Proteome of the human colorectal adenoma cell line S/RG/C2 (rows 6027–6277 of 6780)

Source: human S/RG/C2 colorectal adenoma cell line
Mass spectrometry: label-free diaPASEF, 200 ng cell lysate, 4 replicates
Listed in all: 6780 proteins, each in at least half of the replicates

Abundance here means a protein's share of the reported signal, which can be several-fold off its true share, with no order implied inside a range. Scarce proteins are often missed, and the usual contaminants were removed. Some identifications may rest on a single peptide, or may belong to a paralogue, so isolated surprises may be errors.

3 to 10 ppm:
Symbol	Protein
ACAD11	Acyl-CoA dehydrogenase family member 11
ACD	Adrenocortical dysplasia protein homolog
ACTMAP	Actin maturation protease
ACTR10	Actin-related protein 10
AEBP2	Zinc finger protein AEBP2
ANKRA2	Ankyrin repeat family A protein 2
ANPEP	Aminopeptidase N
AP5Z1	AP-5 complex subunit zeta-1
APPL1	DCC-interacting protein 13-alpha
APPL2	DCC-interacting protein 13-beta
ARID2	AT-rich interactive domain-containing protein 2
ARMC1	Armadillo repeat-containing protein 1
ARMC8	Armadillo repeat-containing protein 8
ATP1A3	Sodium/potassium-transporting ATPase subunit alpha-3
ATP2B2	Plasma membrane calcium-transporting ATPase 2
BLOC1S6	Biogenesis of lysosome-related organelles complex 1 subunit 6
BRAP	BRCA1-associated protein
BTBD2	BTB/POZ domain-containing protein 2
C1GALT1C1	C1GALT1-specific chaperone 1
C3orf38	Uncharacterized protein C3orf38
C4orf46	Renal cancer differentiation gene 1 protein
CARM1	Histone-arginine methyltransferase CARM1
CASP4	Caspase-4
CBR1	Carbonyl reductase [NADPH] 1
CCDC120	Coiled-coil domain-containing protein 120
CCDC85B	Coiled-coil domain-containing protein 85B
CCNB1	G2/mitotic-specific cyclin-B1
CDC25C	M-phase inducer phosphatase 3
CEP128	Centrosomal protein of 128 kDa
CEP68	Centrosomal protein of 68 kDa
CEP83	Centrosomal protein of 83 kDa
CFAP47	Cilia- and flagella-associated protein 47
CIP2A	Protein CIP2A
CKAP2	Cytoskeleton-associated protein 2
CLSPN	Claspin
COMMD1	COMM domain-containing protein 1
CPM	Carboxypeptidase M
CRADD	Death domain-containing protein CRADD
CRYBG2	Crystallin beta-gamma domain containing 2
CRYM	Ketimine reductase mu-crystallin
CTCF	Transcriptional repressor CTCF
CUL1	Cullin-1
CYB561D2	Transmembrane reductase CYB561D2
CYREN	Cell cycle regulator of non-homologous end joining
DBNDD1	Dysbindin domain-containing protein 1
DDX49	Probable ATP-dependent RNA helicase DDX49
DDX59	Probable ATP-dependent RNA helicase DDX59
DGCR2	Integral membrane protein DGCR2/IDD
DHTKD1	2-oxoadipate dehydrogenase complex component E1
DIPK1A	Divergent protein kinase domain 1A
DLGAP5	Disks large-associated protein 5
DNMBP	Dynamin-binding protein
DSCAM	Cell adhesion molecule DSCAM
DSG3	Desmoglein-3
DUS1L	tRNA-dihydrouridine(16/17) synthase [NAD(P)(+)]-like
EGR1	Early growth response protein 1
ELAPOR2	Endosome/lysosome-associated apoptosis and autophagy regulator family member 2
EMC9	ER membrane protein complex subunit 9
ERI3	ERI1 exoribonuclease 3
ERRFI1	ERBB receptor feedback inhibitor 1
ESRRB/ESRRA	Steroid hormone receptor ERR2
FAM131B	Protein FAM131B
FAM204A	Protein FAM204A
FAM219A	Protein FAM219A
FBRS	Fibrosin
FBXO2	F-box only protein 2
FGFR4	Fibroblast growth factor receptor 4
FN3KRP	Ketosamine-3-kinase
FOXA3	Hepatocyte nuclear factor 3-gamma
FRS2	Fibroblast growth factor receptor substrate 2
FXR2	RNA-binding protein FXR2
FXYD5	FXYD domain-containing ion transport regulator 5
GANC	Neutral alpha-glucosidase C
GNPAT	Dihydroxyacetone phosphate acyltransferase
GRB7	Growth factor receptor-bound protein 7
GSTCD	Glutathione S-transferase C-terminal domain-containing protein
H2AC4/H2AC25/H2AC6	Histone H2A type 1-B/E
HDGFL3	Hepatoma-derived growth factor-related protein 3
HIF1AN	Hypoxia-inducible factor 1-alpha inhibitor
HSD3B7	3 beta-hydroxysteroid dehydrogenase type 7
ICAM1	Intercellular adhesion molecule 1
IL33	Interleukin-33
INTS11	Integrator complex subunit 11
IRAK4	Interleukin-1 receptor-associated kinase 4
IRF1	Interferon regulatory factor 1
IRF2	Interferon regulatory factor 2
ITGB3BP	Centromere protein R
KANSL2	KAT8 regulatory NSL complex subunit 2
KAT7	Histone acetyltransferase KAT7
KIF15	Kinesin-like protein KIF15
KIF6	Kinesin-like protein KIF6
KIZ	Centrosomal protein kizuna
KLK10	Kallikrein-10
KRIT1	Krev interaction trapped protein 1
LARP1B	La-related protein 1B
LRCH3	DISP complex protein LRCH3
LRFN4	Leucine-rich repeat and fibronectin type-III domain-containing protein 4
LRG1	Leucine-rich alpha-2-glycoprotein
LRP6	Low-density lipoprotein receptor-related protein 6
LRRC27	Leucine-rich repeat-containing protein 27
LRSAM1	E3 ubiquitin-protein ligase LRSAM1
LYRM2	LYR motif-containing protein 2
MAK16	Protein MAK16 homolog
MAP1A	Microtubule-associated protein 1A
MED25	Mediator of RNA polymerase II transcription subunit 25
MGA	MAX gene-associated protein
MIF4GD	MIF4G domain-containing protein
MIOS	GATOR2 complex protein MIOS
MLST8	Target of rapamycin complex subunit LST8
MMADHC	Cobalamin trafficking protein CblD
MNS1	Meiosis-specific nuclear structural protein 1
MT2A	Metallothionein-2
MTPAP	Poly(A) RNA polymerase, mitochondrial
MTRR	Methionine synthase reductase
MTURN	Maturin
MVK	Mevalonate kinase
MYADM	Myeloid-associated differentiation marker
MYBL2	Myb-related protein B
MYCBP2	E3 ubiquitin-protein ligase MYCBP2
NBEA	Neurobeachin
NBR1	Next to BRCA1 gene 1 protein
NFATC3	Nuclear factor of activated T-cells, cytoplasmic 3
NFE2L1	Endoplasmic reticulum membrane sensor NFE2L1
NGLY1	Peptide-N(4)-(N-acetyl-beta-glucosaminyl)asparagine amidase
NIP7	60S ribosome subunit biogenesis protein NIP7 homolog
NMRAL1	NmrA-like family domain-containing protein 1
NMRK1	Nicotinamide riboside kinase 1
OFD1	Centriole and centriolar satellite protein OFD1
OGDHL	2-oxoglutarate dehydrogenase-like, mitochondrial
PACSIN1	Protein kinase C and casein kinase substrate in neurons protein 1
PAX6	Paired box protein Pax-6
PBK	Lymphokine-activated killer T-cell-originated protein kinase
PCGF5	Polycomb group RING finger protein 5
PHLDB1	Pleckstrin homology-like domain family B member 1
PKN1	Serine/threonine-protein kinase N1
PLCD3	1-phosphatidylinositol 4,5-bisphosphate phosphodiesterase delta-3
PLEKHO2	Pleckstrin homology domain-containing family O member 2
PMS2P11	Putative postmeiotic segregation increased 2-like protein 11
POLR1B	DNA-directed RNA polymerase I subunit RPA2
POLR1E	DNA-directed RNA polymerase I subunit RPA49
POLR2B	DNA-directed RNA polymerase II subunit RPB2
PPAN	Suppressor of SWI4 1 homolog
PPP1R13B	Apoptosis-stimulating of p53 protein 1
PPP4R1	Serine/threonine-protein phosphatase 4 regulatory subunit 1
PRDM10	PR domain zinc finger protein 10
PRIM2	DNA primase large subunit
PTP4A2	Protein tyrosine phosphatase type IVA 2
PTPN2	Tyrosine-protein phosphatase non-receptor type 2
PTPRU	Receptor-type tyrosine-protein phosphatase U
PTS	6-pyruvoyl tetrahydrobiopterin synthase
PWP2	Periodic tryptophan protein 2 homolog
PXYLP1	2-phosphoxylose phosphatase 1
Q6ZSR9	Uncharacterized protein FLJ45252
R3HDM2	R3H domain-containing protein 2
RAB23	Ras-related protein Rab-23
RAB2B	Ras-related protein Rab-2B
RAD18	E3 ubiquitin-protein ligase RAD18
RAI1	Retinoic acid-induced protein 1
RALBP1	RalA-binding protein 1
RASA2	Ras GTPase-activating protein 2
RECQL5	ATP-dependent DNA helicase Q5
REX1BD	Required for excision 1-B domain-containing protein
RFC1	Replication factor C subunit 1
RFK	Riboflavin kinase
RHOU	Rho-related GTP-binding protein RhoU
RILPL2	RILP-like protein 2
RIMOC1	RAB7A-interacting MON1-CCZ1 complex subunit 1
RIPK2	Receptor-interacting serine/threonine-protein kinase 2
RNF141	RING finger protein 141
RNF170	E3 ubiquitin-protein ligase RNF170
RNF187	E3 ubiquitin-protein ligase RNF187
RNF34	E3 ubiquitin-protein ligase RNF34
RNGTT	mRNA-capping enzyme
RPP25L	Ribonuclease P protein subunit p25-like protein
RPP38	Ribonuclease P protein subunit p38
RSBN1L	Lysine-specific demethylase RSBN1L
RTN4R	Reticulon-4 receptor
RXYLT1	Ribitol-5-phosphate xylosyltransferase 1
RYBP	RING1 and YY1-binding protein
SAPCD2	Suppressor APC domain-containing protein 2
SELENOM	Selenoprotein M
SEMA3B	Semaphorin-3B
SENP8	Sentrin-specific protease 8
SETD2	Histone-lysine N-methyltransferase SETD2
SGMS2	Phosphatidylcholine:ceramide cholinephosphotransferase 2
SH3BP5L	SH3 domain-binding protein 5-like
SLC12A8	Solute carrier family 12 member 8
SLC25A40	Mitochondrial glutathione transporter SLC25A40
SLC29A2	Equilibrative nucleoside transporter 2
SLC30A9	Proton-coupled zinc antiporter SLC30A9, mitochondrial
SLC35E1	Solute carrier family 35 member E1
SLC36A1	Proton-coupled amino acid transporter 1
SMARCA4	SWI/SNF-related matrix-associated actin-dependent regulator of chromatin subfamily A member 4
SMIM1	Small integral membrane protein 1
SMPD4	Sphingomyelin phosphodiesterase 4
SNAPC5	snRNA-activating protein complex subunit 5
SOAT1	Sterol O-acyltransferase 1
SPRING1	SREBP regulating gene protein
SREBF1	Sterol regulatory element-binding protein 1
SRGAP1	SLIT-ROBO Rho GTPase-activating protein 1
SUGP2	SURP and G-patch domain-containing protein 2
TBC1D2	TBC1 domain family member 2A
TBC1D20	TBC1 domain family member 20
TDRKH	Tudor and KH domain-containing protein
TESMIN	Tesmin
TGFBR1	TGF-beta receptor type-1
THAP4	Peroxynitrite isomerase THAP4
TMBIM6	Bax inhibitor 1
TMEM164	Transmembrane protein 164
TMEM259	Membralin
TMEM33	Transmembrane protein 33
TMEM41A	Transmembrane protein 41A
TMEM65	Transmembrane protein 65
TNFRSF1B	Tumor necrosis factor receptor superfamily member 1B
TRAF4	TNF receptor-associated factor 4
TRAM1	Translocating chain-associated membrane protein 1
TRIM47	Tripartite motif containing 47
TRIT1	tRNA dimethylallyltransferase
TRMT10A	tRNA methyltransferase 10 homolog A
TSEN54	tRNA-splicing endonuclease subunit Sen54
TTC5	Tetratricopeptide repeat protein 5
TTI2	TELO2-interacting protein 2
TUBGCP2	Gamma-tubulin complex component 2
TXNL4A	Thioredoxin-like protein 4A
UBXN2A	UBX domain-containing protein 2A
UBXN2B	UBX domain-containing protein 2B
UQCC1	Ubiquinol-cytochrome c reductase complex assembly factor 1
USP24	Ubiquitin carboxyl-terminal hydrolase 24
UTY/KDM6A	Histone demethylase UTY
VARS2	Valine--tRNA ligase, mitochondrial
VAV2	Guanine nucleotide exchange factor VAV2
VEZT	Vezatin
VIPR1	Vasoactive intestinal polypeptide receptor 1
VPS33B	Vacuolar protein sorting-associated protein 33B
VPS37A	Vacuolar protein sorting-associated protein 37A
VPS39	Vam6/Vps39-like protein
VPS50	Syndetin
YBX2	Y-box-binding protein 2
YEATS4	YEATS domain-containing protein 4
ZBTB21	Zinc finger and BTB domain-containing protein 21
ZBTB43	Zinc finger and BTB domain-containing protein 43
ZC3H7B	Zinc finger CCCH domain-containing protein 7B
ZDHHC21	Palmitoyltransferase ZDHHC21
ZMAT3	Zinc finger matrin-type protein 3
ZNF143	Zinc finger protein 143
ZNF281	Zinc finger protein 281
ZNF318	Zinc finger protein 318
ZNF444	Zinc finger protein 444
ZNF512	Zinc finger protein 512
ZNF646	Zinc finger protein 646
ZNF691	Zinc finger protein 691